Polar metabolites in human U2OS cells 8 h after AP20187 activation of engineered PERK

U2OS osteosarcoma cells express a PERK kinase that becomes active when AP20187 brings two copies together. This selectively triggers the integrated stress response. Wild-type cells exposed for 8 h were compared with vehicle-treated cells using HILIC LC-MS in negative ion mode.

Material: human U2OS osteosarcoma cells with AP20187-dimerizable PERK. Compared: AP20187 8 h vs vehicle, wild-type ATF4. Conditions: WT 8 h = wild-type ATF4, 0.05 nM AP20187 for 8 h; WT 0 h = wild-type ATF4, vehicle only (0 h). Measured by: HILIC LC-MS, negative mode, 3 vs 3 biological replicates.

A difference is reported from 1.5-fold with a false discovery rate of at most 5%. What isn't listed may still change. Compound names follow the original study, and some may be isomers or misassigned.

Of 178 compounds tested, 10 were higher and 5 lower in “WT 8 h” than in “WT 0 h”.

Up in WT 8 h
molecule,fold_change,consistent_replicates
Phosphoethanolamine,2.4×,3/3
Phosphoserine,1.9×,3/3
CDP-ethanolamine,1.8×,3/3
gamma-Glutamylcysteine,1.8×,3/3
Inosine,1.8×,3/3
Cysteinesulfinic acid,1.7×,3/3
Erythrose 4-phosphate,1.7×,3/3
Orotic acid,1.7×,3/3
Fructose 6-phosphate,1.6×,3/3
Glucose 6-phosphate,1.6×,3/3

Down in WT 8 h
metabolite,fold_change,consistent_replicates
Glyceraldehyde 3-phosphate,1.6×,3/3
2-Oxoglutaric acid,1.6×,3/3
Cysteinylglycine,1.6×,3/3
Citric acid,1.6×,3/3
Aconitic acid,1.5×,3/3

Phosphoethanolamine and CDP-ethanolamine, two steps of the pathway that builds phosphatidylethanolamine, both increase. So does gamma-glutamylcysteine, the precursor of glutathione. Citrate, aconitate and 2-oxoglutarate decrease, pointing to lower levels of TCA cycle intermediates.